Arabidopsis thaliana At3g26380 (Alpha-galactosidase)

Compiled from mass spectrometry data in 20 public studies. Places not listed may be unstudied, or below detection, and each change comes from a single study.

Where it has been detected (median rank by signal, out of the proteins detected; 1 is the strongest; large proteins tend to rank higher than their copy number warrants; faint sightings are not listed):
• seed	rank 470 of 1000 (1 study)
• dry seed	rank 1200 of 2800 (1 study)
• leaf epidermis	rank 1600 of 3700 (1 study)
• whole plant	rank 2200 of 6500 (3 studies, 1700 to 3500)
• leaf	rank 1800 of 4000 (2 studies, 1400 to 2100)
• shoot	rank 2400 of 6100 (2 studies, 1800 to 3000)
• seedling	rank 2200 of 5000 (7 studies, 990 to 3400)
• root	rank 2900 of 7100 (2 studies, 2900 to 3000)
• leaf epidermis (Arabidopsis thaliana with Fusarium graminearum)	rank 2200 of 3600 (1 study)

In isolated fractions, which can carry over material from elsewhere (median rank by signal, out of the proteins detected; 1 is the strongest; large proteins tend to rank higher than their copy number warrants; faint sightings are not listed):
• leaf apoplast, apoplastic fluid (Arabidopsis thaliana with Albugo candida)	rank 180 of 2000 (1 study)
• leaf, apoplastic fluid	rank 180 of 1300 (1 study)
• leaf apoplast, apoplastic fluid (Arabidopsis thaliana with Albugo laibachii)	rank 270 of 2000 (1 study)
• leaf apoplast, apoplastic fluid	rank 240 of 1400 (2 studies, 190 to 290)

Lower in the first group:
• 10 mM KNO3 vs 1 mM KNO3, in Col-0 wild type, in roots of 11-day-old Arabidopsis thaliana seedlings: 2.2x (n=4)
• 10 mM KNO3 vs 1 mM KNO3, in anac mutant, in roots of 11-day-old Arabidopsis thaliana seedlings: 2.2x (n=3)
• nitrogen starvation vs control with nitrogen, in Arabidopsis thaliana Col-0 plants: 1.6x (n=4)